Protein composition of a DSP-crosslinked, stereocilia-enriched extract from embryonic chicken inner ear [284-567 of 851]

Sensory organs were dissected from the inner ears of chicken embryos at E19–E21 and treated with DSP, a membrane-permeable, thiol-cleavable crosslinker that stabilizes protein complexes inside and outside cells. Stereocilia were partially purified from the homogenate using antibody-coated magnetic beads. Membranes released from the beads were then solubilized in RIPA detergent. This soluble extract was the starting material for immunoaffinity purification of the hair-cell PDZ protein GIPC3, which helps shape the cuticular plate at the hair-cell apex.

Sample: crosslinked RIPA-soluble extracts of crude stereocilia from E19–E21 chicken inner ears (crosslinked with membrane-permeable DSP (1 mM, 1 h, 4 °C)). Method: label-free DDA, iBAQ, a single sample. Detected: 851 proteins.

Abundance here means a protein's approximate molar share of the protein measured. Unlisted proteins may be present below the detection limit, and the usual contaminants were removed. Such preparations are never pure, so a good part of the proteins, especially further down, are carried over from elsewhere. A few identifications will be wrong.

Gallus gallus family with sequence similarity 3, member C (FAM3C), mRNA. (ENSGALP00000040907): 180 ppm; Gallus gallus CD151 molecule (Raph blood group) (CD151), mRNA. (ENSGALP00000038261): 180 ppm; Gallus gallus guanine nucleotide binding protein (G protein), beta polypeptide 1 (GNB1), mRNA. (ENSGALP00000002038): 170 ppm; ORMDL sphingolipid biosynthesis regulator 2 (ENSGALP00000040874): 170 ppm; nidogen 1 (ENSGALP00000017869): 170 ppm; collagen, type IX, alpha 2 (ENSGALP00000042507): 170 ppm; Gallus gallus prolyl 4-hydroxylase, beta polypeptide (P4HB), mRNA. (ENSGALP00000011689): 170 ppm; Gallus gallus peptidyl-tRNA hydrolase 2 (PTRH2), nuclear gene encoding mitochondrial protein, mRNA. (ENSGALP00000008254): 160 ppm; Uncharacterized protein (ENSGALP00000026164): 160 ppm; endoplasmic reticulum protein 44 (ENSGALP00000021892): 160 ppm; Gallus gallus aconitase 2, mitochondrial (ACO2), nuclear gene encoding mitochondrial protein, mRNA. (ENSGALP00000019468): 160 ppm; Gallus gallus peroxiredoxin 1 (PRDX1), mRNA. (ENSGALP00000016629): 160 ppm; OCIA domain containing 2 (ENSGALP00000022759): 160 ppm; transmembrane protein 165 (ENSGALP00000041966): 160 ppm; Uncharacterized protein (ENSGALP00000007511): 160 ppm; Serine/arginine-rich splicing factor 2 (ENSGALP00000027988): 160 ppm; transmembrane protein 115 (ENSGALP00000041075): 160 ppm; Gallus gallus NME/NM23 nucleoside diphosphate kinase 2 (NME2), mRNA. (ENSGALP00000034078): 160 ppm; ADP-dependent glucokinase (ENSGALP00000002754): 160 ppm; Gallus gallus ribosomal protein S4, X-linked (RPS4X), mRNA. (ENSGALP00000007705): 160 ppm; Gallus gallus valosin containing protein (VCP), mRNA. (ENSGALP00000003089): 160 ppm; Gallus gallus nucleolin (NCL), mRNA. (ENSGALP00000032625): 160 ppm; aspartate beta-hydroxylase (ENSGALP00000024919): 150 ppm; Gallus gallus RAB18, member RAS oncogene family (RAB18), mRNA. (ENSGALP00000012019): 150 ppm; Gallus gallus chromosome 3 open reading frame, human C20orf3 (C3H20ORF3), mRNA. (ENSGALP00000014075): 150 ppm; signal peptidase complex subunit 2 homolog (S. cerevisiae) (ENSGALP00000027920): 150 ppm; otoferlin (ENSGALP00000026707): 150 ppm.
mannose receptor, C type 2 (ENSGALP00000000626): 150 ppm; Gallus gallus 3-hydroxybutyrate dehydrogenase, type 1 (BDH1), nuclear gene encoding mitochondrial protein, mRNA. (ENSGALP00000011241): 150 ppm; chromosome 19 open reading frame 70 (ENSGALP00000043076): 150 ppm; Gallus gallus synaptosomal-associated protein, 23kDa (SNAP23), mRNA. (ENSGALP00000014793): 150 ppm; dehydrogenase/reductase (SDR family) member 7B (ENSGALP00000007580): 150 ppm; UBX domain protein 4 (ENSGALP00000019994): 150 ppm; Gallus gallus ribosomal protein S11 (RPS11), mRNA. (ENSGALP00000035595): 150 ppm; Gallus gallus ribosomal protein L19 (RPL19), mRNA. (ENSGALP00000039326): 150 ppm; Gallus gallus tenomodulin (TNMD), mRNA. (ENSGALP00000011015): 150 ppm; Gallus gallus decorin (DCN), mRNA. (ENSGALP00000018373): 150 ppm; Gallus gallus tetraspanin 13 (TSPAN13), mRNA. (ENSGALP00000042370): 140 ppm; solute carrier family 25 (mitochondrial carrier (ENSGALP00000001882): 140 ppm; DEAD (Asp-Glu-Ala-Asp) box helicase 17 (ENSGALP00000019975): 140 ppm; Gallus gallus solute carrier family 34 (sodium phosphate), member 2 (SLC34A2), mRNA. (ENSGALP00000023177): 140 ppm; Gallus gallus succinate dehydrogenase (ENSGALP00000000693): 140 ppm; Gallus gallus complement component 4 binding protein, alpha (C4BPA), mRNA. (ENSGALP00000041805): 140 ppm; tectorin alpha (ENSGALP00000040065): 140 ppm; Gallus gallus ribosomal protein S3A (RPS3A), mRNA. (ENSGALP00000016361): 140 ppm; Gallus gallus ribosomal protein S24 (RPS24), transcript variant 3, mRNA. (ENSGALP00000007763): 140 ppm; Gallus gallus isocitrate dehydrogenase 2 (NADP+), mitochondrial (IDH2), nuclear gene encoding mitochondrial protein, mRNA. (ENSGALP00000035366): 130 ppm; translocase of outer mitochondrial membrane 22 homolog (yeast) (ENSGALP00000029965): 130 ppm; translocase of outer mitochondrial membrane 70 homolog A (S. cerevisiae) (ENSGALP00000024624): 130 ppm; Gallus gallus sideroflexin 1 (SFXN1), mRNA. (ENSGALP00000005157): 130 ppm; Gallus gallus tubulin, beta 2B class IIb (TUBB2B), mRNA. (ENSGALP00000020884): 130 ppm; Gallus gallus myosin, light chain 12A, regulatory, non-sarcomeric (MYL12A), mRNA. (ENSGALP00000030296): 130 ppm; NADH dehydrogenase (ubiquinone) 1 beta subcomplex, 9, 22kDa (ENSGALP00000026301): 130 ppm; Gallus gallus synaptosomal-associated protein, 25kDa (SNAP25), mRNA. (ENSGALP00000014636): 130 ppm.
Uncharacterized protein (ENSGALP00000018765): 130 ppm; Gallus gallus clathrin, heavy chain (Hc) (CLTC), mRNA. (ENSGALP00000008236): 130 ppm; Gallus gallus collectin sub-family member 12 (COLEC12), mRNA. (ENSGALP00000030293): 130 ppm; dehydrogenase/reductase (SDR family) member 7 (ENSGALP00000019423): 130 ppm; cell adhesion molecule 1 (ENSGALP00000023468): 130 ppm; Gallus gallus presenilin 1 (PSEN1), mRNA. (ENSGALP00000031992): 130 ppm; thioredoxin-related transmembrane protein 3 (ENSGALP00000022309): 130 ppm; prenylcysteine oxidase 1 (ENSGALP00000022465): 130 ppm; laminin, beta 1 (ENSGALP00000012817): 130 ppm; Gallus gallus NADH dehydrogenase (ubiquinone) 1 alpha subcomplex, 9, 39kDa (NDUFA9), nuclear gene encoding mitochondrial protein, mRNA. (ENSGALP00000027884): 120 ppm; catenin (cadherin-associated protein), alpha 1, 102kDa (ENSGALP00000003847): 120 ppm; solute carrier family 25 (mitochondrial carrier (ENSGALP00000002996): 120 ppm; inositol monophosphatase domain containing 1 (ENSGALP00000024827): 120 ppm; dolichyl-diphosphooligosaccharide--protein glycosyltransferase subunit STT3B (ENSGALP00000018671): 120 ppm; N-myc downstream regulated 1 (ENSGALP00000026092): 120 ppm; Gallus gallus fucosyltransferase 8 (alpha (1,6) fucosyltransferase) (FUT8), mRNA. (ENSGALP00000037734): 120 ppm; hydroxyacyl-CoA dehydrogenase/3-ketoacyl-CoA thiolase/enoyl-CoA hydratase (trifunctional protein), beta subunit (ENSGALP00000026663): 120 ppm; ribosomal protein L18a (ENSGALP00000015964): 120 ppm; Gallus gallus protein disulfide isomerase family A, member 4 (PDIA4), mRNA. (ENSGALP00000020268): 120 ppm; Gallus gallus collagen, type I, alpha 2 (COL1A2), mRNA. (ENSGALP00000015687): 120 ppm; translocase of inner mitochondrial membrane 8 homolog A (yeast) (ENSGALP00000007945): 110 ppm; Gallus gallus H2A histone family, member Y2 (H2AFY2), mRNA. (ENSGALP00000007639): 110 ppm; chromosome 17 open reading frame 62 (ENSGALP00000002442): 110 ppm; ribosomal protein, large, P2 (ENSGALP00000023089): 110 ppm; Gallus gallus heterogeneous nuclear ribonucleoprotein M (HNRNPM), mRNA. (ENSGALP00000000509): 110 ppm; laminin, gamma 1 (formerly LAMB2) (ENSGALP00000038625): 110 ppm; NADH dehydrogenase (ubiquinone) Fe-S protein 8, 23kDa (NADH-coenzyme Q reductase) (ENSGALP00000032130): 110 ppm.
AHNAK nucleoprotein (ENSGALP00000042411): 110 ppm; Gallus gallus guanine nucleotide binding protein (G protein), alpha activating activity polypeptide O (GNAO1), mRNA. (ENSGALP00000004997): 110 ppm; Gallus gallus epiphycan (EPYC), mRNA. (ENSGALP00000018368): 110 ppm; Gallus gallus NADH dehydrogenase (ubiquinone) 1 alpha subcomplex, 10, 42kDa (NDUFA10), nuclear gene encoding mitochondrial protein, mRNA. (ENSGALP00000033089): 110 ppm; 1-acylglycerol-3-phosphate O-acyltransferase 3 (ENSGALP00000026077): 110 ppm; Gallus gallus brain abundant, membrane attached signal protein 1 (BASP1), mRNA. (ENSGALP00000036341): 100 ppm; Gallus gallus ribosomal protein L9 (RPL9), mRNA. (ENSGALP00000000205): 100 ppm; Gallus gallus H2A histone family, member Y (H2AFY), mRNA. (ENSGALP00000010266): 100 ppm; Gallus gallus annexin A11 (ANXA11), mRNA. (ENSGALP00000004186): 100 ppm; Gallus gallus chromobox homolog 3 (CBX3), mRNA. (ENSGALP00000017958): 100 ppm; Gallus gallus acetyl-CoA acetyltransferase 1 (ACAT1), nuclear gene encoding mitochondrial protein, mRNA. (ENSGALP00000027665): 100 ppm; solute carrier family 44 (choline transporter), member 1 (ENSGALP00000024856): 100 ppm; Gallus gallus ribosomal protein L27 (RPL27), mRNA. (ENSGALP00000038957): 99 ppm; Gallus gallus NADH dehydrogenase (ubiquinone) Fe-S protein 3, 30kDa (NADH-coenzyme Q reductase) (NDUFS3), nuclear gene encoding mitochondrial protein, mRNA. (ENSGALP00000013106): 99 ppm; Gallus gallus ceroid-lipofuscinosis, neuronal 6, late infantile, variant (CLN6), mRNA. (ENSGALP00000012944): 97 ppm; Gallus gallus 3-oxoacid CoA transferase 1 (OXCT1), nuclear gene encoding mitochondrial protein, mRNA. (ENSGALP00000023917): 97 ppm; heme oxygenase (decycling) 2 (ENSGALP00000012344): 96 ppm; Gallus gallus catenin (cadherin-associated protein), beta 1, 88kDa (CTNNB1), mRNA. (ENSGALP00000019402): 95 ppm; Gallus gallus coatomer protein complex, subunit alpha (COPA), mRNA. (ENSGALP00000039965): 94 ppm; guanine nucleotide binding protein (G protein), alpha inhibiting activity polypeptide 3 (ENSGALP00000000054): 94 ppm; Gallus gallus reticulon 1 (RTN1), mRNA. (ENSGALP00000019567): 93 ppm; Gallus gallus gelsolin (GSN), mRNA. (ENSGALP00000002197): 93 ppm; Gallus gallus carnitine palmitoyltransferase 1A (liver) (CPT1A), nuclear gene encoding mitochondrial protein, mRNA. (ENSGALP00000011452): 92 ppm; Gallus gallus calcineurin-like EF hand protein 1 (CHP1), mRNA. (ENSGALP00000032005): 91 ppm; coatomer protein complex, subunit beta 2 (beta prime) (ENSGALP00000008578): 91 ppm; malate dehydrogenase 2, NAD (mitochondrial) (ENSGALP00000003012): 91 ppm; Very-long-chain (3R)-3-hydroxyacyl-CoA dehydratase (ENSGALP00000012079): 89 ppm.
torsin A interacting protein 1 (ENSGALP00000040975): 88 ppm; NDRG family member 3 (ENSGALP00000002263): 88 ppm; serine/arginine-rich splicing factor 6 (ENSGALP00000001460): 87 ppm; Gallus gallus NADH dehydrogenase (ubiquinone) 1 alpha subcomplex, 5, 13kDa (NDUFA5), nuclear gene encoding mitochondrial protein, mRNA. (ENSGALP00000014321): 87 ppm; Uncharacterized protein (ENSGALP00000019831): 86 ppm; Gallus gallus golgi SNAP receptor complex member 1 (GOSR1), mRNA. (ENSGALP00000006887): 85 ppm; nicotinamide nucleotide transhydrogenase (ENSGALP00000023944): 85 ppm; 3-ketodihydrosphingosine reductase (ENSGALP00000036388): 85 ppm; RNA binding protein S1, serine-rich domain (ENSGALP00000015093): 85 ppm; Gallus gallus nudix (nucleoside diphosphate linked moiety X)-type motif 16-like 1 (NUDT16L1), mRNA. (ENSGALP00000041772): 85 ppm; isocitrate dehydrogenase (ENSGALP00000005224): 84 ppm; Gallus gallus RAB10, member RAS oncogene family (RAB10), mRNA. (ENSGALP00000036002): 84 ppm; DDRGK domain containing 1 (ENSGALP00000025738): 84 ppm; Gallus gallus kainate binding protein (KBP), mRNA. (ENSGALP00000001774): 84 ppm; Gallus gallus myosin, heavy chain 9, non-muscle (MYH9), mRNA. (ENSGALP00000020445): 83 ppm; glutaminyl-peptide cyclotransferase-like (ENSGALP00000028262): 83 ppm; Gallus gallus annexin A7 (ANXA7), mRNA. (ENSGALP00000008485): 83 ppm; Gallus gallus leucine rich repeat containing 59 (LRRC59), mRNA. (ENSGALP00000012427): 82 ppm; peroxiredoxin 4 (ENSGALP00000026337): 82 ppm; Gallus gallus retinoblastoma binding protein 4 (RBBP4), mRNA. (ENSGALP00000005565): 81 ppm; Uncharacterized protein (ENSGALP00000040802): 78 ppm; Gallus gallus destrin (actin depolymerizing factor) (DSTN), mRNA. (ENSGALP00000014097): 78 ppm; Gallus gallus nucleobindin 2 (NUCB2), mRNA. (ENSGALP00000038782): 77 ppm; Gallus gallus serine/arginine-rich splicing factor 1 (SRSF1), mRNA. (ENSGALP00000038262): 77 ppm; Uncharacterized protein (ENSGALP00000040817): 77 ppm; ring finger protein 121 (ENSGALP00000001277): 77 ppm; Gallus gallus electron-transfer-flavoprotein, alpha polypeptide (ETFA), nuclear gene encoding mitochondrial protein, mRNA. (ENSGALP00000004621): 76 ppm.
Gallus gallus integral membrane protein 2A (ITM2A), mRNA. (ENSGALP00000006522): 76 ppm; creatine kinase B-type (ENSGALP00000018742): 76 ppm; Gallus gallus coatomer protein complex, subunit beta 1 (COPB1), mRNA. (ENSGALP00000009665): 76 ppm; Gallus gallus arylsulfatase family, member H (ARSH), mRNA. (ENSGALP00000026809): 75 ppm; Gallus gallus prolyl 4-hydroxylase, alpha polypeptide I (P4HA1), transcript variant 1, mRNA. (ENSGALP00000006885): 75 ppm; Gallus gallus collagen, type IX, alpha 1 (COL9A1), mRNA. (ENSGALP00000036264): 75 ppm; golgi integral membrane protein 4 (ENSGALP00000015394): 75 ppm; Uncharacterized protein (ENSGALP00000040966): 74 ppm; Gallus gallus ring-box 1, E3 ubiquitin protein ligase (RBX1), mRNA. (ENSGALP00000019539): 74 ppm; Gallus gallus transmembrane protein 30A (TMEM30A), mRNA. (ENSGALP00000025582): 74 ppm; Uncharacterized protein (ENSGALP00000041153): 74 ppm; Gallus gallus ras homolog gene family, member A (RHOA), mRNA. (ENSGALP00000033584): 73 ppm; coiled-coil-helix-coiled-coil-helix domain containing 3 (ENSGALP00000010475): 72 ppm; complement component 1, q subcomponent binding protein (ENSGALP00000002522): 71 ppm; Uncharacterized protein (ENSGALP00000033050): 71 ppm; Gallus gallus succinate dehydrogenase complex, subunit A, flavoprotein (Fp) (SDHA), nuclear gene encoding mitochondrial protein, mRNA. (ENSGALP00000021475): 70 ppm; Gallus gallus heterochromatin protein 1, binding protein 3 (HP1BP3), mRNA. (ENSGALP00000016363): 70 ppm; Gallus gallus hedgehog acyltransferase-like (HHATL), mRNA. (ENSGALP00000008480): 70 ppm; Gallus gallus sorcin (SRI), mRNA. (ENSGALP00000014599): 70 ppm; Gallus gallus collagen, type XIV, alpha 1 (COL14A1), mRNA. (ENSGALP00000026419): 69 ppm; vesicle transport through interaction with t-SNAREs 1B (ENSGALP00000015493): 69 ppm; Gallus gallus enoyl-CoA delta isomerase 1 (ECI1), nuclear gene encoding mitochondrial protein, mRNA. (ENSGALP00000012529): 68 ppm; ATPase, Ca++ transporting, plasma membrane 4 (ENSGALP00000005686): 68 ppm; Gallus gallus enolase 1, (alpha) (ENO1), mRNA. (ENSGALP00000003737): 68 ppm; Gallus gallus non-POU domain containing, octamer-binding (NONO), mRNA. (ENSGALP00000008824): 67 ppm; v-ral simian leukemia viral oncogene homolog A (ras related) (ENSGALP00000020091): 66 ppm; Gallus gallus actinin, alpha 4 (ACTN4), mRNA. (ENSGALP00000023085): 66 ppm.
Gallus gallus integrin, alpha 6 (ITGA6), mRNA. (ENSGALP00000037814): 65 ppm; Gallus gallus thyroid hormone receptor associated protein 3 (THRAP3), mRNA. (ENSGALP00000003357): 65 ppm; Gallus gallus eukaryotic translation initiation factor 4A3 (EIF4A3), mRNA. (ENSGALP00000038179): 65 ppm; prolactin regulatory element binding (ENSGALP00000042298): 65 ppm; Uncharacterized protein (ENSGALP00000002693): 65 ppm; Gallus gallus ATPase, H+ transporting, lysosomal V0 subunit a1 (ATP6V0A1), mRNA. (ENSGALP00000005145): 65 ppm; Gallus gallus nicastrin (NCSTN), mRNA. (ENSGALP00000014876): 65 ppm; Uncharacterized protein (ENSGALP00000015099): 64 ppm; Gallus gallus cell division cycle 42 (GTP binding protein, 25kDa) (CDC42), mRNA. (ENSGALP00000034254): 64 ppm; Gallus gallus thioredoxin domain containing 5 (endoplasmic reticulum) (TXNDC5), mRNA. (ENSGALP00000020830): 64 ppm; Gallus gallus lamin B receptor (LBR), mRNA. (ENSGALP00000015128): 64 ppm; interleukin enhancer binding factor 2 (ENSGALP00000018849): 64 ppm; lamin A/C (ENSGALP00000009801): 64 ppm; Gallus gallus copine I (CPNE1), mRNA. (ENSGALP00000042820): 63 ppm; GNAS complex locus (ENSGALP00000012126): 63 ppm; microfibrillar-associated protein 2 (ENSGALP00000041849): 62 ppm; Gallus gallus nicalin (NCLN), mRNA. (ENSGALP00000021774): 62 ppm; Uncharacterized protein (ENSGALP00000042837): 62 ppm; Gallus gallus solute carrier family 30 (zinc transporter), member 7 (SLC30A7), mRNA. (ENSGALP00000032851): 62 ppm; Uncharacterized protein (ENSGALP00000018755): 62 ppm; Gallus gallus zinc finger protein 326 (ZNF326), mRNA. (ENSGALP00000009853): 61 ppm; Gallus gallus family with sequence similarity 20, member B (FAM20B), mRNA. (ENSGALP00000006719): 61 ppm; Gallus gallus abhydrolase domain containing 12 (ABHD12), mRNA. (ENSGALP00000013877): 61 ppm; solute carrier family 1 (glutamate/neutral amino acid transporter), member 4 (ENSGALP00000014306): 61 ppm; ENSGALP00000015087: 61 ppm; endonuclease domain containing 1 (ENSGALP00000027758): 60 ppm; Gallus gallus ribosomal protein S2 (RPS2), mRNA. (ENSGALP00000008802): 60 ppm.
Gallus gallus glioblastoma amplified sequence (GBAS), nuclear gene encoding mitochondrial protein, mRNA. (ENSGALP00000003749): 59 ppm; Gallus gallus v-Ha-ras Harvey rat sarcoma viral oncogene homolog (HRAS), mRNA. (ENSGALP00000011140): 59 ppm; solute carrier family 25 (carnitine/acylcarnitine translocase), member 20 (ENSGALP00000043043): 59 ppm; Gallus gallus collagen, type IX, alpha 3 (COL9A3), mRNA. (ENSGALP00000009015): 59 ppm; Fas associated factor family member 2 (ENSGALP00000005262): 58 ppm; Gallus gallus guanine nucleotide binding protein (G protein), alpha 11 (Gq class) (GNA11), mRNA. (ENSGALP00000005115): 58 ppm; dolichyl-phosphate mannosyltransferase polypeptide 1, catalytic subunit (ENSGALP00000027997): 58 ppm; carboxypeptidase D (ENSGALP00000006827): 58 ppm; Gallus gallus pyruvate kinase, muscle (PKM2), mRNA. (ENSGALP00000034108): 57 ppm; Uncharacterized protein (ENSGALP00000042266): 57 ppm; Gallus gallus ER membrane protein complex subunit 3 (EMC3), mRNA. (ENSGALP00000042686): 57 ppm; Gallus gallus vacuolar protein sorting 35 homolog (S. cerevisiae) (VPS35), mRNA. (ENSGALP00000006965): 57 ppm; poly(rC) binding protein 2 (ENSGALP00000021708): 56 ppm; Gallus gallus tyrosine 3-monooxygenase/tryptophan 5-monooxygenase activation protein, epsilon polypeptide (YWHAE), mRNA. (ENSGALP00000039133): 56 ppm; ENSGALP00000007206: 56 ppm; Gallus gallus filamin B, beta (FLNB), mRNA. (ENSGALP00000035478): 56 ppm; putative adenosylhomocysteinase 2 (ENSGALP00000000438): 55 ppm; Uncharacterized protein (ENSGALP00000042855): 55 ppm; translocase of inner mitochondrial membrane 50 homolog (S. cerevisiae) (ENSGALP00000042153): 54 ppm; Gallus gallus pyruvate dehydrogenase (lipoamide) beta (PDHB), nuclear gene encoding mitochondrial protein, mRNA. (ENSGALP00000011491): 54 ppm; Uncharacterized protein (ENSGALP00000010874): 54 ppm; Gallus gallus RAB5A, member RAS oncogene family (RAB5A), mRNA. (ENSGALP00000018371): 54 ppm; RAB4A, member RAS oncogene family (ENSGALP00000018038): 54 ppm; low density lipoprotein receptor-related protein 1 (ENSGALP00000040865): 54 ppm; Uncharacterized protein (ENSGALP00000031708): 52 ppm; Gallus gallus prosaposin (PSAP), mRNA. (ENSGALP00000007593): 52 ppm; SEC11 homolog C (S. cerevisiae) (ENSGALP00000004471): 52 ppm.
40S ribosomal protein S6 (ENSGALP00000024283): 51 ppm; alkaline phosphatase, liver/bone/kidney (ENSGALP00000038334): 51 ppm; TAF15 RNA polymerase II, TATA box binding protein (TBP)-associated factor, 68kDa (ENSGALP00000003199): 51 ppm; cell surface glycoprotein MUC18 precursor (ENSGALP00000010929): 50 ppm; Collagen alpha-1(II) chain (ENSGALP00000035064): 49 ppm; Gallus gallus ubiquinol-cytochrome c reductase, Rieske iron-sulfur polypeptide 1 (UQCRFS1), nuclear gene encoding mitochondrial protein, mRNA. (ENSGALP00000041886): 49 ppm; Gallus gallus transcription elongation factor B (SIII), polypeptide 3 (110kDa, elongin A) (TCEB3), mRNA. (ENSGALP00000039734): 49 ppm; Gallus gallus N-ethylmaleimide-sensitive factor (NSF), mRNA. (ENSGALP00000001579): 49 ppm; erythrocyte membrane protein band 4.1-like 2 (ENSGALP00000022646): 48 ppm; SAC1 suppressor of actin mutations 1-like (yeast) (ENSGALP00000019303): 48 ppm; sel-1 suppressor of lin-12-like (C. elegans) (ENSGALP00000017201): 48 ppm; Gallus gallus signal recognition particle receptor (docking protein) (SRPR), mRNA. (ENSGALP00000001577): 48 ppm; fibrillin 3 (ENSGALP00000000432): 47 ppm; ADP-ribosylation factor-like 8A (ENSGALP00000040104): 45 ppm; citrate synthase (ENSGALP00000043136): 45 ppm; Gallus gallus fibronectin 1 (FN1), mRNA. (ENSGALP00000005653): 45 ppm; mitochondrial carrier 1 (ENSGALP00000000242): 45 ppm; Gallus gallus fibulin 5 (FBLN5), mRNA. (ENSGALP00000017464): 45 ppm; Gallus gallus syntaxin 8 (STX8), mRNA. (ENSGALP00000001877): 44 ppm; Gallus gallus synaptosomal-associated protein, 91kDa homolog (mouse) (SNAP91), mRNA. (ENSGALP00000025502): 44 ppm; Uncharacterized protein (ENSGALP00000015369): 43 ppm; adaptor-related protein complex 2, beta 1 subunit (ENSGALP00000003342): 43 ppm; Gallus gallus aldehyde dehydrogenase 3 family, member A2 (ALDH3A2), mRNA. (ENSGALP00000007586): 43 ppm; Gallus gallus syntaxin 6 (STX6), mRNA. (ENSGALP00000006160): 42 ppm; Gallus gallus apoptosis-inducing factor, mitochondrion-associated, 1 (AIFM1), nuclear gene encoding mitochondrial protein, mRNA. (ENSGALP00000006366): 42 ppm; stromal interaction molecule 1 (ENSGALP00000027982): 42 ppm; ER membrane protein complex subunit 7 (ENSGALP00000015675): 42 ppm.
Gallus gallus transmembrane 9 superfamily member 2-like (LOC422249), mRNA. (ENSGALP00000010473): 42 ppm; cytochrome P450, family 20, subfamily A, polypeptide 1 (ENSGALP00000014191): 42 ppm; Gallus gallus cadherin 2, type 1, N-cadherin (neuronal) (CDH2), mRNA. (ENSGALP00000024371): 41 ppm; Gallus gallus leucine zipper-EF-hand containing transmembrane protein 1 (LETM1), nuclear gene encoding mitochondrial protein, mRNA. (ENSGALP00000025284): 41 ppm; catalase (ENSGALP00000023319): 41 ppm; Gallus gallus flotillin 2 (FLOT2), mRNA. (ENSGALP00000038884): 41 ppm; Gallus gallus ER membrane protein complex subunit 2 (EMC2), mRNA. (ENSGALP00000025890): 41 ppm; Gallus gallus flavin containing monooxygenase 6 pseudogene (FMO6P), mRNA. (ENSGALP00000033213): 41 ppm; breast carcinoma amplified sequence 1 (ENSGALP00000012630): 40 ppm; calreticulin (ENSGALP00000041510): 40 ppm; NADH dehydrogenase (ubiquinone) 1 alpha subcomplex, 2, 8kDa (ENSGALP00000001233): 40 ppm; splicing factor 3b, subunit 1, 155kDa (ENSGALP00000013029): 40 ppm; Gallus gallus activated leukocyte cell adhesion molecule (ALCAM), mRNA. (ENSGALP00000024723): 40 ppm; Gallus gallus histone deacetylase 2 (HDAC2), mRNA. (ENSGALP00000024133): 40 ppm; RAB5B, member RAS oncogene family (ENSGALP00000041857): 40 ppm; Gallus gallus toll interacting protein (TOLLIP), mRNA. (ENSGALP00000010809): 40 ppm; Gallus gallus B-cell receptor-associated protein 29 (BCAP29), mRNA. (ENSGALP00000012985): 39 ppm; Gallus gallus P450 (cytochrome) oxidoreductase (POR), mRNA. (ENSGALP00000003187): 39 ppm; dihydrolipoamide S-acetyltransferase (ENSGALP00000012815): 39 ppm; leucine rich repeat containing 15 (ENSGALP00000011493): 39 ppm; tropomyosin 3 (ENSGALP00000022004): 39 ppm; Gallus gallus LUC7-like 2 (S. cerevisiae) (LUC7L2), mRNA. (ENSGALP00000019318): 38 ppm; Gallus gallus core 1 synthase, glycoprotein-N-acetylgalactosamine 3-beta-galactosyltransferase, 1 (C1GALT1), mRNA. (ENSGALP00000015853): 38 ppm; 60S acidic ribosomal protein P0 (ENSGALP00000011717): 38 ppm; Gallus gallus alpha-D-globin (HBAD), mRNA. (ENSGALP00000038912): 38 ppm; Uncharacterized protein (ENSGALP00000011843): 38 ppm; Gallus gallus MARCKS-like 1 (MARCKSL1), mRNA. (ENSGALP00000039948): 37 ppm.
Gallus gallus enoyl CoA hydratase, short chain, 1, mitochondrial (ECHS1), nuclear gene encoding mitochondrial protein, mRNA. (ENSGALP00000040189): 37 ppm; Gallus gallus DEAD (Asp-Glu-Ala-Asp) box helicase 5 (DDX5), mRNA. (ENSGALP00000005576): 37 ppm; dihydrolipoamide S-succinyltransferase (E2 component of 2-oxo-glutarate complex) (ENSGALP00000036948): 37 ppm; transmembrane protein 87A (ENSGALP00000014656): 36 ppm; fibrillin 1 (ENSGALP00000007941): 36 ppm; Gallus gallus lysophosphatidylglycerol acyltransferase 1 (LPGAT1), mRNA. (ENSGALP00000015992): 36 ppm; Gallus gallus eukaryotic translation initiation factor 4A2 (EIF4A2), mRNA. (ENSGALP00000014119): 36 ppm; Uncharacterized protein (ENSGALP00000011873): 36 ppm; Gallus gallus heparan sulfate 2-O-sulfotransferase 1 (HS2ST1), mRNA. (ENSGALP00000042738): 36 ppm; Gallus gallus cysteine and glycine-rich protein 2 (CSRP2), mRNA. (ENSGALP00000043387): 36 ppm; cysteine-rich with EGF-like domains 1 (ENSGALP00000042626): 36 ppm; Gallus gallus alanyl (membrane) aminopeptidase (ANPEP), mRNA. (ENSGALP00000040682): 36 ppm; Gallus gallus ribosome binding protein 1 homolog 180kDa (dog) (RRBP1), mRNA. (ENSGALP00000015257): 36 ppm; methyltransferase like 7A (ENSGALP00000009791): 35 ppm.